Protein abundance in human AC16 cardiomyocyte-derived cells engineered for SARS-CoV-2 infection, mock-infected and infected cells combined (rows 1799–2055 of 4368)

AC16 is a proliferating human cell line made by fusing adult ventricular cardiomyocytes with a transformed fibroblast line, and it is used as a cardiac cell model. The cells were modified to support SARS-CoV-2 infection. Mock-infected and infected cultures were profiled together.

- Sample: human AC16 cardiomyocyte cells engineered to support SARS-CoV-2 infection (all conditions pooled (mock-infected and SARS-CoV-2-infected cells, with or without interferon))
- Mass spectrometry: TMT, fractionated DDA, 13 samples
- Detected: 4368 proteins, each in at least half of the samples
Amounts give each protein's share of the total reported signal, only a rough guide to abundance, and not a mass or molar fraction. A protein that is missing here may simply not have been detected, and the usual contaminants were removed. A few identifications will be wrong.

| symbol | protein id | name | abundance (ppm) |
| --- | --- | --- | --- |
| GNA11/GNA14 | P29992 | Guanine nucleotide-binding protein subunit alpha-11 | 100 |
| POLR1C | O15160 | DNA-directed RNA polymerases I and III subunit RPAC1 | 100 |
| RRP12 | Q5JTH9 | RRP12-like protein | 100 |
| OSBPL8 | Q9BZF1 | Oxysterol-binding protein-related protein 8 | 100 |
| SRPK1 | Q96SB4 | SRSF protein kinase 1 | 100 |
| DDX54 | Q8TDD1 | ATP-dependent RNA helicase DDX54 | 100 |
| MTHFD1L | Q6UB35 | Monofunctional C1-tetrahydrofolate synthase, mitochondrial | 100 |
| RNASEH2A | O75792 | Ribonuclease H2 subunit A | 100 |
| NUP205 | Q92621 | Nuclear pore complex protein Nup205 | 100 |
| ALKBH5 | Q6P6C2 | RNA demethylase ALKBH5 | 100 |
| NUP155 | O75694 | Nuclear pore complex protein Nup155 | 100 |
| ARF1/ARF3 | P84077 | ADP-ribosylation factor 1 | 100 |
| EIF3F | O00303 | Eukaryotic translation initiation factor 3 subunit F | 100 |
| ARL8B/ARL8A | Q9NVJ2 | ADP-ribosylation factor-like protein 8B | 100 |
| HMGN4 | O00479 | High mobility group nucleosome-binding domain-containing protein 4 | 100 |
| SURF6 | O75683 | Surfeit locus protein 6 | 100 |
| ATP1B3 | P54709 | Sodium/potassium-transporting ATPase subunit beta-3 | 100 |
| RFC2 | P35250 | Replication factor C subunit 2 | 100 |
| PRKACA | P17612 | cAMP-dependent protein kinase catalytic subunit alpha | 100 |
| WDR18 | Q9BV38 | WD repeat-containing protein 18 | 100 |
| ASAP1 | Q9ULH1 | Arf-GAP with SH3 domain, ANK repeat and PH domain-containing protein 1 | 100 |
| DCUN1D1 | Q96GG9 | DCN1-like protein 1 | 100 |
| OGA | O60502 | Protein O-GlcNAcase | 100 |
| APOL2 | Q9BQE5 | Apolipoprotein L2 | 100 |
| SEC62 | Q99442 | Translocation protein SEC62 | 100 |
| WFS1 | O76024 | Wolframin | 100 |
| GMPPB | Q9Y5P6 | Mannose-1-phosphate guanylyltransferase catalytic subunit beta | 100 |
| PSMB8 | P28062 | Proteasome subunit beta type-8 | 100 |
| CD2BP2 | O95400 | CD2 antigen cytoplasmic tail-binding protein 2 | 100 |
| MAP2K4 | P45985 | Dual specificity mitogen-activated protein kinase kinase 4 | 100 |
| SERPINB1 | P30740 | Leukocyte elastase inhibitor | 100 |
| SMN1 | Q16637 | Survival motor neuron protein | 100 |
| UBAP2 | Q5T6F2 | Ubiquitin-associated protein 2 | 100 |
| NDUFS3 | O75489 | NADH dehydrogenase [ubiquinone] iron-sulfur protein 3, mitochondrial | 100 |
| SMARCE1 | Q969G3 | SWI/SNF-related matrix-associated actin-dependent regulator of chromatin subfamily E member 1 | 100 |
| ATG3 | Q9NT62 | Ubiquitin-like-conjugating enzyme ATG3 | 100 |
| INCENP | Q9NQS7 | Inner centromere protein | 100 |
| AP3S1 | Q92572 | AP-3 complex subunit sigma-1 | 100 |
| LYPLA1 | O75608 | Acyl-protein thioesterase 1 | 100 |
| ANKFY1 | Q9P2R3 | Rabankyrin-5 | 99 |
| RBM42 | Q9BTD8 | RNA-binding protein 42 | 99 |
| TNFRSF12A | Q9NP84 | Tumor necrosis factor receptor superfamily member 12A | 99 |
| CKAP2 | Q8WWK9 | Cytoskeleton-associated protein 2 | 99 |
| EGLN1 | Q9GZT9 | Egl nine homolog 1 | 99 |
| CYRIB | Q9NUQ9 | CYFIP-related Rac1 interactor B | 99 |
| AMPD2 | Q01433 | AMP deaminase 2 | 99 |
| CNRIP1 | Q96F85 | CB1 cannabinoid receptor-interacting protein 1 | 98 |
| PPAT | Q06203 | Amidophosphoribosyltransferase | 98 |
| NDUFV2 | P19404 | NADH dehydrogenase [ubiquinone] flavoprotein 2, mitochondrial | 98 |
| STT3B | Q8TCJ2 | Dolichyl-diphosphooligosaccharide--protein glycosyltransferase subunit STT3B | 98 |
| COA7 | Q96BR5 | Cytochrome c oxidase assembly factor 7 | 98 |
| DIAPH3 | Q9NSV4 | Protein diaphanous homolog 3 | 98 |
| NHERF1 | O14745 | Na(+)/H(+) exchange regulatory cofactor NHE-RF1 | 98 |
| PUM1 | Q14671 | Pumilio homolog 1 | 98 |
| BCAS2 | O75934 | Pre-mRNA-splicing factor SPF27 | 98 |
| NDUFA5 | Q16718 | NADH dehydrogenase [ubiquinone] 1 alpha subcomplex subunit 5 | 97 |
| CRABP2 | P29373 | Cellular retinoic acid-binding protein 2 | 97 |
| CHAF1B | Q13112 | Chromatin assembly factor 1 subunit B | 97 |
| DBT | P11182 | Lipoamide acyltransferase component of branched-chain alpha-keto acid dehydrogenase complex, mitochondrial | 97 |
| CAMSAP2 | Q08AD1 | Calmodulin-regulated spectrin-associated protein 2 | 97 |
| KIAA1143 | Q96AT1 | Uncharacterized protein KIAA1143 | 97 |
| SRSF2 | Q01130 | Serine/arginine-rich splicing factor 2 | 97 |
| ATF1 | P18846 | Cyclic AMP-dependent transcription factor ATF-1 | 97 |
| RBM34 | P42696 | RNA-binding protein 34 | 97 |
| PPP1R10 | Q96QC0 | Serine/threonine-protein phosphatase 1 regulatory subunit 10 | 97 |
| TRMT112 | Q9UI30 | Multifunctional methyltransferase subunit TRM112-like protein | 97 |
| COPS3 | Q9UNS2 | COP9 signalosome complex subunit 3 | 97 |
| CAB39 | Q9Y376 | Calcium-binding protein 39 | 96 |
| SEPHS1 | P49903 | Selenide, water dikinase 1 | 96 |
| PPP6C | O00743 | Serine/threonine-protein phosphatase 6 catalytic subunit | 96 |
| NDUFA2 | O43678 | NADH dehydrogenase [ubiquinone] 1 alpha subcomplex subunit 2 | 96 |
| MRRF | Q96E11 | Ribosome-recycling factor, mitochondrial | 96 |
| CHMP2A | O43633 | Charged multivesicular body protein 2a | 96 |
| PBK | Q96KB5 | Lymphokine-activated killer T-cell-originated protein kinase | 96 |
| CTNNBL1 | Q8WYA6 | Beta-catenin-like protein 1 | 96 |
| PPP2R1B | P30154 | Serine/threonine-protein phosphatase 2A 65 kDa regulatory subunit A beta isoform | 96 |
| SPTLC1 | O15269 | Serine palmitoyltransferase 1 | 96 |
| MAP1A | P78559 | Microtubule-associated protein 1A | 96 |
| CNPY2 | Q9Y2B0 | Protein canopy homolog 2 | 96 |
| PLAUR | Q03405 | Urokinase plasminogen activator surface receptor | 95 |
| PTGES2 | Q9H7Z7 | Prostaglandin E synthase 2 | 95 |
| TOR1AIP2 | Q8NFQ8 | Torsin-1A-interacting protein 2 | 95 |
| UBXN7 | O94888 | UBX domain-containing protein 7 | 95 |
| PRMT5 | O14744 | Protein arginine N-methyltransferase 5 | 95 |
| UBFD1 | O14562 | Ubiquitin domain-containing protein UBFD1 | 95 |
| COL1A2 | P08123 | Collagen alpha-2(I) chain | 94 |
| SRSF11 | Q05519 | Serine/arginine-rich splicing factor 11 | 94 |
| SKIC8 | Q9GZS3 | Superkiller complex protein 8 | 94 |
| KIF20A | O95235 | Kinesin-like protein KIF20A | 94 |
| THOC7 | Q6I9Y2 | THO complex subunit 7 | 94 |
| CHTOP | Q9Y3Y2 | Chromatin target of PRMT1 protein | 94 |
| M0QYT0 | M0QYT0 | RRM domain-containing protein | 94 |
| TMEM109 | Q9BVC6 | Voltage-gated monoatomic cation channel TMEM109 | 94 |
| OXCT1 | P55809 | Succinyl-CoA:3-ketoacid coenzyme A transferase 1, mitochondrial | 94 |
| GCC2 | Q8IWJ2 | GRIP and coiled-coil domain-containing protein 2 | 94 |
| FAM107B | Q9H098 | Protein FAM107B | 93 |
| BOD1L1 | Q8NFC6 | Biorientation of chromosomes in cell division protein 1-like 1 | 93 |
| GIT2 | Q14161 | ARF GTPase-activating protein GIT2 | 93 |
| RGS10 | O43665 | Regulator of G-protein signaling 10 | 93 |
| MGST3 | O14880 | Glutathione S-transferase 3, mitochondrial | 93 |
| UCK2 | Q9BZX2 | Uridine-cytidine kinase 2 | 93 |
| SLAIN2 | Q9P270 | SLAIN motif-containing protein 2 | 93 |
| P3H3 | Q8IVL6 | Prolyl 3-hydroxylase 3 | 93 |
| NCOR2 | Q9Y618 | Nuclear receptor corepressor 2 | 93 |
| APPL2 | Q8NEU8 | DCC-interacting protein 13-beta | 93 |
| MRPL37 | Q9BZE1 | Large ribosomal subunit protein mL37 | 93 |
| RFC5 | P40937 | Replication factor C subunit 5 | 93 |
| RBPMS | Q93062 | RNA-binding protein with multiple splicing | 93 |
| PPP1CB | P62140 | Serine/threonine-protein phosphatase PP1-beta catalytic subunit | 93 |
| HSPA4L | O95757 | Heat shock 70 kDa protein 4L | 93 |
| AGK | Q53H12 | Acylglycerol kinase, mitochondrial | 92 |
| CDCA8 | Q53HL2 | Borealin | 92 |
| COX7A2 | P14406 | Cytochrome c oxidase subunit 7A2, mitochondrial | 92 |
| RAB3GAP2 | Q9H2M9 | Rab3 GTPase-activating protein non-catalytic subunit | 92 |
| EIF1AX/EIF1AY | P47813 | Eukaryotic translation initiation factor 1A, X-chromosomal | 92 |
| SOAT1 | P35610 | Sterol O-acyltransferase 1 | 92 |
| NOSIP | Q9Y314 | Nitric oxide synthase-interacting protein | 92 |
| SUMF2 | Q8NBJ7 | Inactive C-alpha-formylglycine-generating enzyme 2 | 92 |
| BAX | Q07812 | Apoptosis regulator BAX | 92 |
| NSD2 | O96028 | Histone-lysine N-methyltransferase NSD2 | 92 |
| WDFY1 | Q8IWB7 | WD repeat and FYVE domain-containing protein 1 | 92 |
| PFDN6 | O15212 | Prefoldin subunit 6 | 92 |
| CUL2 | Q13617 | Cullin-2 | 92 |
| IGF2 | P01344 | Insulin-like growth factor 2 | 91 |
| SCAF11 | Q99590 | Protein SCAF11 | 91 |
| TTLL12 | Q14166 | Tubulin--tyrosine ligase-like protein 12 | 91 |
| ATRX | P46100 | Transcriptional regulator ATRX | 91 |
| SCAF8 | Q9UPN6 | SR-related and CTD-associated factor 8 | 91 |
| TYMS | P04818 | Thymidylate synthase | 91 |
| RAB21 | Q9UL25 | Ras-related protein Rab-21 | 91 |
| UBE2A | P49459 | Ubiquitin-conjugating enzyme E2 A | 91 |
| WDR11 | Q9BZH6 | WD repeat-containing protein 11 | 90 |
| TIPRL | O75663 | TIP41-like protein | 90 |
| NIPSNAP2 | O75323 | Protein NipSnap homolog 2 | 90 |
| MARK2 | Q7KZI7 | Serine/threonine-protein kinase MARK2 | 90 |
| SORBS3 | O60504 | Vinexin | 90 |
| GRSF1 | Q12849 | G-rich sequence factor 1 | 90 |
| DCTN4 | Q9UJW0 | Dynactin subunit 4 | 90 |
| B2M | P61769 | Beta-2-microglobulin | 90 |
| CCDC22 | O60826 | Coiled-coil domain-containing protein 22 | 90 |
| FDXR | P22570 | NADPH:adrenodoxin oxidoreductase, mitochondrial | 90 |
| GSTK1 | Q9Y2Q3 | Glutathione S-transferase kappa 1 | 90 |
| PATL1 | Q86TB9 | Protein PAT1 homolog 1 | 90 |
| POLR2E | P19388 | DNA-directed RNA polymerases I, II, and III subunit RPABC1 | 89 |
| HIBADH | P31937 | 3-hydroxyisobutyrate dehydrogenase, mitochondrial | 89 |
| DDX56 | Q9NY93 | Probable ATP-dependent RNA helicase DDX56 | 89 |
| GEMIN5 | Q8TEQ6 | Gem-associated protein 5 | 89 |
| TSR2 | Q969E8 | Pre-rRNA-processing protein TSR2 homolog | 89 |
| DHX30 | Q7L2E3 | ATP-dependent RNA helicase DHX30 | 89 |
| PUM3 | Q15397 | Pumilio homolog 3 | 89 |
| THYN1 | Q9P016 | Thymocyte nuclear protein 1 | 89 |
| TSNAX | Q99598 | Translin-associated protein X | 89 |
| NAXE | Q8NCW5 | NAD(P)H-hydrate epimerase | 88 |
| SCYL1 | Q96KG9 | N-terminal kinase-like protein | 88 |
| ZPR1 | O75312 | Zinc finger protein ZPR1 | 88 |
| MRPL49 | Q13405 | Large ribosomal subunit protein mL49 | 88 |
| KIFBP | Q96EK5 | KIF-binding protein | 88 |
| AHCTF1 | Q8WYP5 | Protein ELYS | 88 |
| PDLIM2 | Q96JY6 | PDZ and LIM domain protein 2 | 88 |
| CSTF1 | Q05048 | Cleavage stimulation factor subunit 1 | 88 |
| SNRPF | P62306 | Small nuclear ribonucleoprotein F | 88 |
| SEH1L | Q96EE3 | Nucleoporin SEH1 | 88 |
| SRSF4 | Q08170 | Serine/arginine-rich splicing factor 4 | 88 |
| TBRG4 | Q969Z0 | FAST kinase domain-containing protein 4 | 88 |
| TOM1 | O60784 | Target of Myb1 membrane trafficking protein | 88 |
| SHMT1 | P34896 | Serine hydroxymethyltransferase, cytosolic | 87 |
| PRCC | Q92733 | Proline-rich protein PRCC | 87 |
| COX7A2L | O14548 | Cytochrome c oxidase subunit 7A2-like, mitochondrial | 87 |
| IFT27 | Q9BW83 | Intraflagellar transport protein 27 homolog | 87 |
| LRSAM1 | Q6UWE0 | E3 ubiquitin-protein ligase LRSAM1 | 87 |
| NECAP2 | Q9NVZ3 | Adaptin ear-binding coat-associated protein 2 | 87 |
| ECH1 | Q13011 | Delta(3,5)-Delta(2,4)-dienoyl-CoA isomerase, mitochondrial | 87 |
| HECTD1 | Q9ULT8 | E3 ubiquitin-protein ligase HECTD1 | 87 |
| TMED10 | P49755 | Transmembrane emp24 domain-containing protein 10 | 87 |
| SLC1A5 | Q15758 | Neutral amino acid transporter B(0) | 87 |
| PSMD14 | O00487 | 26S proteasome non-ATPase regulatory subunit 14 | 86 |
| ABI1 | Q8IZP0 | Abl interactor 1 | 86 |
| TGOLN2 | O43493 | Trans-Golgi network integral membrane protein 2 | 86 |
| SFXN1 | Q9H9B4 | Sideroflexin-1 | 86 |
| GBF1 | Q92538 | Golgi-specific brefeldin A-resistance guanine nucleotide exchange factor 1 | 86 |
| WDR3 | Q9UNX4 | WD repeat-containing protein 3 | 86 |
| EXOSC5 | Q9NQT4 | Exosome complex component RRP46 | 86 |
| COX7C | P15954 | Cytochrome c oxidase subunit 7C, mitochondrial | 86 |
| MAD1L1 | Q9Y6D9 | Mitotic spindle assembly checkpoint protein MAD1 | 86 |
| TLN2 | Q9Y4G6 | Talin-2 | 86 |
| TCEAL4 | Q96EI5 | Transcription elongation factor A protein-like 4 | 86 |
| RAB10 | P61026 | Ras-related protein Rab-10 | 86 |
| SPATS2 | Q86XZ4 | Spermatogenesis-associated serine-rich protein 2 | 86 |
| CHLSN | Q9BRJ6 | Protein cholesin | 85 |
| LSM4 | Q9Y4Z0 | U6 snRNA-associated Sm-like protein LSm4 | 85 |
| ELP1 | O95163 | Elongator complex protein 1 | 85 |
| TPP2 | P29144 | Tripeptidyl-peptidase 2 | 85 |
| PSMG1 | O95456 | Proteasome assembly chaperone 1 | 85 |
| USP39 | Q53GS9 | Ubiquitin carboxyl-terminal hydrolase 39 | 85 |
| PPP6R3 | Q5H9R7 | Serine/threonine-protein phosphatase 6 regulatory subunit 3 | 85 |
| TTC9C | Q8N5M4 | Tetratricopeptide repeat protein 9C | 85 |
| NDUFV1 | P49821 | NADH dehydrogenase [ubiquinone] flavoprotein 1, mitochondrial | 85 |
| NOB1 | Q9ULX3 | RNA-binding protein NOB1 | 85 |
| CISD1 | Q9NZ45 | CDGSH iron-sulfur domain-containing protein 1 | 85 |
| LSM8 | O95777 | U6 snRNA-associated Sm-like protein LSm8 | 85 |
| VPS28 | Q9UK41 | Vacuolar protein sorting-associated protein 28 homolog | 84 |
| HINT2 | Q9BX68 | Adenosine 5'-monophosphoramidase HINT2 | 84 |
| BYSL | Q13895 | Bystin | 84 |
| LLGL1 | Q15334 | Lethal(2) giant larvae protein homolog 1 | 84 |
| NDUFS6 | O75380 | NADH dehydrogenase [ubiquinone] iron-sulfur protein 6, mitochondrial | 84 |
| ATP5F1EP2/ATP5F1E | Q5VTU8 | ATP synthase subunit epsilon-like protein, mitochondrial | 84 |
| COPS7B | Q9H9Q2 | COP9 signalosome complex subunit 7b | 84 |
| PPAN | Q9NQ55 | Suppressor of SWI4 1 homolog | 84 |
| ARHGAP29 | Q52LW3 | Rho GTPase-activating protein 29 | 84 |
| LIN7C | Q9NUP9 | Protein lin-7 homolog C | 84 |
| NOL6 | Q9H6R4 | Nucleolar protein 6 | 83 |
| PDCL3 | Q9H2J4 | Phosducin-like protein 3 | 83 |
| ASNS | P08243 | Asparagine synthetase [glutamine-hydrolyzing] | 83 |
| TBL2 | Q9Y4P3 | Transducin beta-like protein 2 | 83 |
| INF2 | Q27J81 | Inverted formin-2 | 83 |
| DNAJC3 | Q13217 | DnaJ homolog subfamily C member 3 | 83 |
| RAB13 | P51153 | Ras-related protein Rab-13 | 83 |
| pk | D4Q8H0 | Protein kinase | 83 |
| SAR1A | Q9NR31 | Small COPII coat GTPase SAR1A | 83 |
| HMGCL | P35914 | Hydroxymethylglutaryl-CoA lyase, mitochondrial | 83 |
| UNC45A | Q9H3U1 | Protein unc-45 homolog A | 83 |
| MIF | P14174 | Macrophage migration inhibitory factor | 83 |
| MEPCE | Q7L2J0 | 7SK snRNA methylphosphate capping enzyme | 83 |
| SH3BP1 | Q9Y3L3 | SH3 domain-binding protein 1 | 82 |
| RHEB | Q15382 | GTP-binding protein Rheb | 82 |
| CUL1 | Q13616 | Cullin-1 | 82 |
| GNPNAT1 | Q96EK6 | Glucosamine 6-phosphate N-acetyltransferase | 82 |
| STAM2 | O75886 | Signal transducing adapter molecule 2 | 82 |
| MRPL38 | Q96DV4 | Large ribosomal subunit protein mL38 | 82 |
| TP53I3 | Q53FA7 | Quinone oxidoreductase PIG3 | 82 |
| CENPF | P49454 | Centromere protein F | 82 |
| ELOA | Q14241 | Elongin-A | 82 |
| YBX3 | P16989 | Y-box-binding protein 3 | 82 |
| CENPV | Q7Z7K6 | Centromere protein V | 82 |
| MTA1 | Q13330 | Metastasis-associated protein MTA1 | 82 |
| GPX4 | P36969 | Phospholipid hydroperoxide glutathione peroxidase GPX4 | 82 |
| NUBP2 | Q9Y5Y2 | Cytosolic Fe-S cluster assembly factor NUBP2 | 82 |
| TMX3 | Q96JJ7 | Protein disulfide-isomerase TMX3 | 82 |
| IQGAP3 | Q86VI3 | Ras GTPase-activating-like protein IQGAP3 | 82 |
| RRP9 | O43818 | U3 small nucleolar RNA-interacting protein 2 | 82 |
| ARHGEF18 | Q6ZSZ5 | Rho guanine nucleotide exchange factor 18 | 82 |
| ANKRD54 | Q6NXT1 | Ankyrin repeat domain-containing protein 54 | 82 |
| PPM1F | P49593 | Protein phosphatase 1F | 81 |
| MRPS26 | Q9BYN8 | Small ribosomal subunit protein mS26 | 81 |
| HGH1 | Q9BTY7 | Protein HGH1 homolog | 81 |
| EPN1 | Q9Y6I3 | Epsin-1 | 81 |
| LSM6 | P62312 | U6 snRNA-associated Sm-like protein LSm6 | 81 |
| LARP4 | Q71RC2 | La-related protein 4 | 81 |
| TUBG1/TUBG2 | P23258 | Tubulin gamma-1 chain | 81 |
| C9orf78 | Q9NZ63 | Splicing factor C9orf78 | 81 |
| DNAAF10 | Q96MX6 | Dynein axonemal assembly factor 10 | 81 |
| FKBP5 | Q13451 | Peptidyl-prolyl cis-trans isomerase FKBP5 | 81 |
| NEU1 | Q99519 | Sialidase-1 | 81 |
| IKBKG | Q9Y6K9 | NF-kappa-B essential modulator | 81 |
| H6PD | O95479 | GDH/6PGL endoplasmic bifunctional protein | 81 |
| FBN1 | P35555 | Fibrillin-1 | 81 |
| ABCF3 | Q9NUQ8 | ATP-binding cassette sub-family F member 3 | 81 |